## NUP214 – Nucleoporin 214, Gallus gallus

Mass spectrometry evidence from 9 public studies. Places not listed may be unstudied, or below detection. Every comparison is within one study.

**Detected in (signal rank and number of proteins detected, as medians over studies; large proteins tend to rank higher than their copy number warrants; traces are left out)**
  bursa of Fabricius (Gallus gallus with Reticuloendotheliosis virus): rank 570 of 5600 (1 study)
  DT40 cells: rank 1000 of 4100 (1 study)
  brain: rank 1700 of 6300 (1 study)
  midbrain: rank 1700 of 5800 (1 study)
  chondrogenic micromass culture: rank 2200 of 5900 (1 study)
  embryonic fibroblasts: rank 1600 of 2300 (1 study)
  liver: rank 2400 of 5300 (1 study)

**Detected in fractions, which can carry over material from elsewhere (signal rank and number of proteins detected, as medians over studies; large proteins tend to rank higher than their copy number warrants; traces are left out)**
  DT40 cells, chromatin: rank 350 of 4200 (1 study)

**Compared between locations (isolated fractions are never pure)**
  migrasomes (collagen) vs cell body [Gallus gallus embryo cells]: 2.1× lower (n=3)
  migrasomes (trypsin) vs cell body [Gallus gallus embryo cells]: 1.9× lower (n=2)

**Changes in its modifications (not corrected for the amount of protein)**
  S1344 phosphorylation (A0A1D5PJM6): diapause (cold storage at 16 °C for about a week) vs fresh [chicken embryos (blastoderm)]: 1.6× lower (n=3)
  S1344 phosphorylation (A0A1D5PJM6): 4 h incubation at 37.8 °C vs diapause [chicken embryos (blastoderm)]: 1.4× higher (n=3)